**Coatomer subunit gamma (LOC100791801) in Glycine max**

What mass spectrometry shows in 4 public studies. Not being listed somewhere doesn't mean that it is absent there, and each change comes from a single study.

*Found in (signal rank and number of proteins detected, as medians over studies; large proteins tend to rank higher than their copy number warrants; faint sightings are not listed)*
* leaf [no. 660 of 7200 (1 study)]
* seed [no. 880 of 3500 (1 study)]
* root [no. 1400 of 5500 (1 study)]
* radicle [no. 2100 of 3100 (1 study)]